## Proteins co-purifying with GFP-tagged liprin-α1 versus GFP alone in mouse MIN6 β cells at high glucose

Liprin-α1 is a presynaptic active-zone scaffold protein that, in pancreatic β cells, is concentrated where the cells face the extracellular matrix of islet capillaries. Mouse MIN6 insulinoma cells expressing GFP-tagged liprin-α1 or GFP alone were stimulated for 2 h with high glucose (16.7 mM), which triggers insulin secretion. GFP-containing complexes were captured from lysates with anti-GFP nanobody beads, and proteins enriched over the GFP-only control are candidate partners of liprin-α1.

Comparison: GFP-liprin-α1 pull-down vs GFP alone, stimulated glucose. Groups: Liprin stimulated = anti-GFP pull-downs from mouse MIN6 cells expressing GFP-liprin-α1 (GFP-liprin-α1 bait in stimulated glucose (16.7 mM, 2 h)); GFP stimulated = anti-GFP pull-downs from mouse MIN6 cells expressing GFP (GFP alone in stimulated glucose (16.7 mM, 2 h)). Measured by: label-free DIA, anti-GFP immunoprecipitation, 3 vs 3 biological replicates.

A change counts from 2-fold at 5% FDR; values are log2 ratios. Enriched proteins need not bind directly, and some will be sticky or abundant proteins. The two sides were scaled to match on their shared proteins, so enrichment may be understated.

Of 867 proteins tested, 9 were enriched.

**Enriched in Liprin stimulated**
Ppp2r1a: +3.5; Ppp2ca: +2.2.

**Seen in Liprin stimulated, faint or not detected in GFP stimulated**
Ppfia2: 3/3 replicates; Ppfia3: 3/3 replicates; Mtcl3: 3/3 replicates; Ppp2r5c: 3/3 replicates; Pcm1: 3/3 replicates; Dynll1/Dynll2: 3/3 replicates; Mocs3: 3/3 replicates.

The enriched set includes the scaffold (PPP2R1A), catalytic (PPP2CA) and B56γ regulatory (PPP2R5C) subunits of protein phosphatase 2A, which together form a complete holoenzyme. Liprin-α2 and liprin-α3 co-purify with the bait, as do the microtubule-organising protein MTCL3, the centriolar satellite protein PCM1 and dynein light chain 1. The list is short, and proteins marked as found only with the bait were not detected in the GFP controls.